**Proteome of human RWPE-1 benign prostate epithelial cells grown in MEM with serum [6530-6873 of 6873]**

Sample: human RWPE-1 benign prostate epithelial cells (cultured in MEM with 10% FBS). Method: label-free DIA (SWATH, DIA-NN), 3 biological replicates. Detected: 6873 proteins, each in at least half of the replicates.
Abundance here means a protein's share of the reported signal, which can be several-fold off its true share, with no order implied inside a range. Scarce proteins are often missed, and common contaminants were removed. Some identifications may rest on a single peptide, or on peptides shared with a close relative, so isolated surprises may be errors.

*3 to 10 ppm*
• ABCD1
• ABHD3
• ABHD6
• ADCK5
• ADGRF1
• ADGRG2
• ADGRL2
• ADPRH
• AGTPBP1
• AKR7A3
• ALDH5A1
• AMPD1
• ARFGEF3
• ARG1
• ARHGAP24
• ARHGEF10L
• ARL10
• ARNT
• ASB3
• ATG4C
• ATP11B
• AVEN
• B3GNT3
• B4GALT4
• B4GAT1
• BBS2
• BHLHA15
• BLOC1S6
• BLTP3A
• BRMS1
• BTBD2
• C1GALT1C1
• C1orf50
• C2CD2
• C3orf38
• C6orf89
• C7orf25
• CADM4
• CAMKK2
• CDC25C
• CDCA8
• CDK5RAP2
• CEP250
• CHAF1A
• CHSY1
• CHTF8
• CIB1
• COMMD8
• CPNE2
• CYP2S1
• DDX11L8
• DENND4B
• DGKE
• DHRS2
• DIS3L
• DOCK6
• DROSHA
• DTD2
• ENTPD5
• ENTPD6
• ENTR1
• EPB41L4B
• FAM185A
• FARP2
• FBXO4
• FBXO9
• FEZ2
• FHIP2B
• FIG4
• FIGNL1
• GALC
• GATAD1
• GGACT
• GMIP
• GON4L
• GPR108
• GPSM1
• GRTP1
• GULP1
• H2AX
• HCFC2
• HDAC4
• HDAC8
• HEATR5A
• HEATR6
• HID1
• HSD11B2
• HYI
• IBTK
• ICA1
• IFRD1
• IFT172
• IQSEC2
• KAT2A
• KCTD15
• KIF15
• KLHDC2
• KLHL22
• LAMB2
• LMBRD2
• LRCH3
• LYSMD1
• LYSMD3
• MACROH2A2
• MAN2C1
• MAP2K6
• MAP3K6
• MAPDA
• MAPK7
• MARCHF6
• MAST3
• MB
• METAP1D
• MT-CO3
• MTMR3
• MUC1
• MUTYH
• MYL1/MYL3
• MYORG
• NFKBIE
• NIPA1
• NTN4
• NUDT18
• NUDT8
• NUF2
• OBSL1
• PASK
• PAXIP1
• PER1
• PEX10
• PEX13
• PEX26
• PHF23
• PHIP
• PIGM
• PIK3C2B
• PIK3R3
• PMS2P11
• POGK
• POMGNT1
• PPP1R3G
• PPP2R5B
• PRKAA2
• PRKCZ
• PSEN2
• PTEN
• PTPN14
• PUS7L
• R3HCC1
• RAB20
• RALGAPA2
• RASEF
• RASSF7
• RBFA
• RBL2
• RBM24
• RBP7
• RBSN
• RELB
• RELN
• RGS3
• RHBDF2
• RILP
• RMI1
• RNFT1
• RRAD
• RXYLT1
• SAMD4A
• SAT2
• SCAP
• SCML2
• SEMA4B
• SEZ6L2
• SHROOM2
• SIAE
• SIAH2/SIAH1
• SIDT2
• SIN3B
• SIPA1L2
• SIPA1L3
• SLC20A1
• SLC25A21
• SLC27A1
• SLC36A1
• SLC39A10
• SLC7A11
• SNX13
• SP3
• SPAG5
• SPATA33
• SPHK2
• SRD5A3
• SRGAP3
• SRR
• STAG3
• STAT5A
• STN1
• SYTL1
• SZRD1
• TACC3
• TAF3
• TASOR2
• TBX3
• TMCC3
• TMCO4
• TMEM120A
• TMEM143
• TMEM161B
• TRIM59
• TSC22D2
• TSPYL2
• TSPYL4
• TTC38
• TTF2
• TTK
• TTL
• TUBGCP5
• TUBGCP6
• TXNDC16
• UBP1
• VAMP4
• VASN
• VPS37A
• VRK3
• VWA5B2
• ZC2HC1A
• ZFYVE9
• ZHX3
• ZNF254
• ZNF629
• ZNF813/ZNF525

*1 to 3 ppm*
• ADH7
• ALKBH3
• ANKH
• BOK
• BTD
• C2CD2L
• C6orf136
• CA12
• CAB39L
• CAMK2B
• CCNT2
• CDC42EP2
• CDCA5
• CDKN1C
• CHD1L
• CMTM4
• CNNM2
• COX18
• CST6
• CUEDC1
• DDHD1
• DNAJC30
• DUOXA1/DUOXA2
• DXO
• FABP4
• FAM234B
• FBXL15
• FGGY
• FOSL1
• GALNT4
• GLCCI1
• GLS2
• GRAMD2B
• HACE1
• HERC3
• HERPUD2
• HIRA
• HMBOX1
• IFT122
• INPP5A
• IRS1
• ITGB5
• ITM2C
• KDM3A
• LIAS
• MAF1
• MANBAL
• MICAL2
• MID1IP1
• MIF4GD
• MPP2
• MSANTD2
• MSL2
• MTMR10
• MTMR14
• NFATC2
• NIPAL3
• NKIRAS1
• NRBP2
• NTAQ1
• NUDT7
• NUFIP1
• PDP2
• PDSS1
• PEX2
• PJA2
• PLEKHA2
• PLEKHH3
• PLXDC2
• POMT2
• PRKAR1B
• PRODH
• PRR12
• PSMC3IP
• PTP4A2
• PUSL1
• RAB30
• RAB3B
• RGL2
• RHOC
• RSAD1
• SAP30
• SENP2
• SH3KBP1
• SLC19A2
• SLC39A9
• ST6GALNAC4
• STON1
• TADA2A
• TADA2B
• TDRP
• TENT2
• TFCP2L1
• TLE4
• TMSB4X
• TMUB2
• TNFRSF21
• TRIM41
• TTC12
• TXNIP
• USP13
• USP40
• ZBED1
• ZC3HAV1L
• ZFP62
• ZNF121
• ZNF316

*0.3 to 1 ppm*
• CORO1A
• DAB2
• KIRREL1
• RAD51AP1
• UGT8
• ZNF654